# PA0797 (Probable transcriptional regulator) in Pseudomonas aeruginosa

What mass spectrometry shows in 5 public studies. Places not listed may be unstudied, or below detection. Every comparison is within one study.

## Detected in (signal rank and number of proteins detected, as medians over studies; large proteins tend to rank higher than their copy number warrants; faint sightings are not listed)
cultured cells (Pseudomonas aeruginosa with Pseudomonas phage WCHPA-P1)	#2100 of 3400 (1 study)
cultured cells	#2500 of 3900 (3 studies, 2500 to 2600)

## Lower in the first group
carbenicillin (4 h) vs untreated 4 h control [Pseudomonas aeruginosa clinical isolate LESB58 grown in cation-adjusted Mueller-Hinton broth]: 3.4× (n=4)